**PCT1 – Choline-phosphate cytidylyltransferase in Saccharomyces cerevisiae [P13259]**

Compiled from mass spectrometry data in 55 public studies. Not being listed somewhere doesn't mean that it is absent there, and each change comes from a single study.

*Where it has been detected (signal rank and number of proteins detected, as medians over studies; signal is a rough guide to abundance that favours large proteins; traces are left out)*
- cultured cells; no. 1600 of 3600 (43 studies, middle half 1200 to 2000)
- meiotic cells; no. 1500 of 2600 (1 study)

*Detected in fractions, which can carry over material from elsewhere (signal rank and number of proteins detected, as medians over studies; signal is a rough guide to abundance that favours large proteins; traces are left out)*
- cultured cells, ER membranes, Elo3 immunoisolation; no. 250 of 2100 (1 study)
- cultured cells, carbonate-washed membranes; no. 380 of 2900 (1 study)
- cultured cells, ER membranes, Rtn1 immunoisolation; no. 290 of 1600 (1 study)
- cultured cells, nucleus; no. 710 of 3400 (1 study)
- cultured cells, crude membranes; no. 730 of 3500 (1 study)
- cultured cells, vacuoles; no. 600 of 2100 (1 study)
- cultured cells, chromatin; no. 980 of 4300 (2 studies, 920 to 1000)
- cultured cells, 78,000 g pellet; no. 810 of 2800 (1 study)
- cultured cells, 6,000 g pellet; no. 1100 of 4000 (1 study)

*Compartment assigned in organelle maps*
- nucleus (UniProt gives membrane); yeast cells

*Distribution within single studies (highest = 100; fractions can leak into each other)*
- fractions of cultured cells: ER membranes, Rtn1 immunoisolation 100, carbonate-washed membranes 48, crude membranes 26, whole 16

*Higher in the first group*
- diploid SK1 budding yeast cells; 10 h vs 0 h in sporulation medium: 2-fold (n=3)

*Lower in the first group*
- wild-type Saccharomyces cerevisiae cells grown in SCD medium; tunicamycin (4 h) vs untreated: 2.9-fold (n=4)
- wild-type Saccharomyces cerevisiae cells grown in SCD medium; rpn4 deletion vs wild type, both untreated: 1.5-fold (n=4)
- soluble fraction of Saccharomyces cerevisiae cultures; 46 °C for 10 min vs 25 °C: quantified only in 25 °C (n=3)
- soluble fraction of Saccharomyces cerevisiae cultures; 46 °C for 30 min vs 25 °C: quantified only in 25 °C (n=3)
- Saccharomyces cerevisiae cells; 37 °C for 60 min vs 25 °C, Hsf1-depleted Msn2/4-deleted cells: 1.7-fold (n=3)
- Saccharomyces cerevisiae cells; 42 °C for 60 min vs 25 °C, Hsf1-depleted Msn2/4-deleted cells: quantified only in Mutant soluble 25C (n=3)
- diploid SK1 budding yeast cells; ndt80 deletion vs wild type, both at 10 h in sporulation medium: 2.2-fold (n=3)
- whole-cell homogenate of Saccharomyces cerevisiae (strain SSY122) cells grown in SCD medium; 2 ug/ml tunicamycin (3 h) vs untreated: 1.5-fold (n=3)
- mitochondria isolated from Saccharomyces cerevisiae YPH499 cells; 37 °C vs 23 °C in wild type: 2.4-fold (n=4)

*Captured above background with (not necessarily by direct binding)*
- anti-HA pull-downs from Saccharomyces cerevisiae cell lysates; HA-PUB1 WT pull-down vs background control pull-down: 6.8-fold (n=5)
- anti-GFP pull-downs from Saccharomyces cerevisiae cells expressing GFP or GFP-Sgt1; GFP-Sgt1 pull-down vs GFP alone, at 30 °C: 2.7-fold (n=4)
- anti-GFP pull-downs from Saccharomyces cerevisiae cells expressing GFP or GFP-Sgt1; GFP-Sgt1 pull-down vs GFP alone, after heat shock at 42 °C for 30 min: 2.1-fold (n=4)
- TAP pull-downs from Saccharomyces cerevisiae BY4741 cells grown in YPD; Prp43-TAP pull-down vs untagged control pull-down: 11-fold (n=4)

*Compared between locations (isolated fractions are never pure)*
- Saccharomyces cerevisiae cells expressing Elo3 bait grown in SCD complete medium; Elo3-isolated ER membranes vs whole cell lysate: 5.4-fold higher (n=3)
- Saccharomyces cerevisiae cells expressing Rtn1 bait grown in SCD complete medium; Rtn1-isolated ER membranes vs whole cell lysate: 3.2-fold higher (n=3)

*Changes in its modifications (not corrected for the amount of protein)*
- S16 phosphorylation (P13259): Saccharomyces cerevisiae cells grown in SD medium; 8 days of starvation vs exponential growth, both untreated: 3.8-fold higher (n=3)
- S16 phosphorylation (P13259): Saccharomyces cerevisiae BY4741 cells; starvation vs exponential growth: 6.8-fold higher (n=2)
- S19 phosphorylation (P13259): Saccharomyces cerevisiae BY4741 cells; starvation vs exponential growth: 24-fold higher (n=2)
- S346 phosphorylation (P13259): Saccharomyces cerevisiae cells grown in synthetic dextrose complete medium; rapamycin for 1 h vs untreated, in npr1 deletion cells: 1.6-fold higher (n=3)
- S346 phosphorylation (P13259): W303 Saccharomyces cerevisiae cells synchronized in G1 with alpha factor and released; nocodazole mitotic arrest (90 min) vs early S-phase (30 min) after release from G1: 1.5-fold lower (n=3)
- S346 phosphorylation (P13259): Saccharomyces cerevisiae wild-type cells grown in synthetic dextrose complete medium; nitrogen starvation vs exponential growth, wild type: 1.5-fold higher (n=6)
- S360 phosphorylation (P13259): Saccharomyces cerevisiae cells grown in synthetic dextrose complete medium; rapamycin for 1 h vs untreated, in npr1 deletion cells: 1.7-fold higher (n=3)
- T59 phosphorylation (P13259): Saccharomyces cerevisiae cells grown in SD medium; 8 days of starvation vs exponential growth, both untreated: 19-fold lower (n=3)
- T59 phosphorylation (P13259): Saccharomyces cerevisiae BY4741 cells; starvation vs exponential growth: 28-fold lower (n=2)